**Mus musculus Lynx1, Ly-6/neurotoxin-like protein 1**

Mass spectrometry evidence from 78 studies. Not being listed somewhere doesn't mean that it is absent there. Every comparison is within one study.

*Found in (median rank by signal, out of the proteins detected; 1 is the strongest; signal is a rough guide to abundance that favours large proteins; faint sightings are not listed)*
• cerebrospinal fluid — no. 280 of 2100 (4 studies, 240 to 550)
• spinal cord — no. 1200 of 5400 (2 studies, 1000 to 1400)
• dentate gyrus — no. 1000 of 3800 (2 studies)
• hypothalamus — no. 1300 of 6300 (3 studies, 1100 to 3100)
• cerebral cortex — no. 2100 of 6500 (10 studies, middle half 1600 to 3400)
• brain — no. 2100 of 5800 (19 studies, middle half 1500 to 2900)
• urine — no. 1300 of 2000 (1 study)
• hippocampus — no. 2200 of 4500 (17 studies, middle half 1600 to 2900)
• cortex — no. 2000 of 3400 (2 studies, 1600 to 2500)
• Purkinje cells — no. 1800 of 2600 (1 study)
• thoracic aorta — no. 3300 of 7900 (1 study)
• sciatic nerve — no. 3400 of 6400 (3 studies, 3100 to 3500)
• prefrontal cortex — no. 3200 of 5500 (2 studies, 2800 to 3500)
• striatum — no. 3500 of 6700 (4 studies, 940 to 4800)
• cerebellum — no. 3600 of 6000 (1 study)
• thalamus — no. 4500 of 8800 (1 study)
• hippocampal neurons — no. 4300 of 8000 (1 study)
• hippocampal graft (Homo sapiens with Mus musculus) — no. 4400 of 7600 (1 study)

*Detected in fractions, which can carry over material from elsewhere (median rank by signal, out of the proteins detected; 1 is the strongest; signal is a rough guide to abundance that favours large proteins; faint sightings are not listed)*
• brain and spinal cord, myelin — no. 410 of 4400 (1 study)
• striatum, synaptic membranes — no. 400 of 2400 (1 study)
• brain, myelin — no. 440 of 1600 (1 study)
• hippocampus, P2 membrane fraction — no. 650 of 2900 (1 study)
• cerebellum, synaptic membranes — no. 750 of 3000 (1 study)
• hippocampus, synaptosomes — no. 1100 of 6600 (2 studies, 830 to 1400)
• inferior colliculus, synaptosome-enriched P2 fraction — no. 1000 of 4700 (1 study)
• hippocampus, synaptic membranes — no. 790 of 2900 (1 study)
• brain, extracellular vesicles — no. 1100 of 3700 (1 study)
• cerebral cortex, synaptosomes — no. 1700 of 8100 (1 study)

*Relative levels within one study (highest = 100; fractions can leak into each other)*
• dorsal spinal cord 100, sciatic nerve 49, dorsal root ganglion 13

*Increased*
• 4 weeks vs 1 week of age [brain of C57BL/6J mice]: 6.4× (n=9)
• proximal tubule megalin deletion vs Cre-negative control, before cardiac arrest and CPR [24 h urine collections from adult LRP2(fl/fl);apoE-Cre mice]: 6.6× (n=2)

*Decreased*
• type 2 diabetes (DMSO vehicle) vs healthy control [hippocampus of adult mice]: 1.8× (n=4)

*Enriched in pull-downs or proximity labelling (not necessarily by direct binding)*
• anti-IgLON5 antibody-induced IgLON5 cluster proximity labeling vs control IgG labeling [primary hippocampal neurons from wild-type neonatal mice cultured to DIV12, biotinylated by antibody-guided proximity labeling]: 8.3× (n=4)

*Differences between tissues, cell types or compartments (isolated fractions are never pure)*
• dorsal spinal cord vs dorsal root ganglia [Mus musculus]: 7.9× higher (n=6)